## APZ42_014694, 6-phosphogluconate dehydrogenase, decarboxylating in Daphnia magna

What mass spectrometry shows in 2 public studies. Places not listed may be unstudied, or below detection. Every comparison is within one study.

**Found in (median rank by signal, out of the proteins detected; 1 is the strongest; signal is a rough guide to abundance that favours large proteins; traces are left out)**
- gut	rank 630 of 5000 (1 study)
- whole organism	rank 1100 of 2300 (1 study)
- whole body	rank 2700 of 4400 (1 study)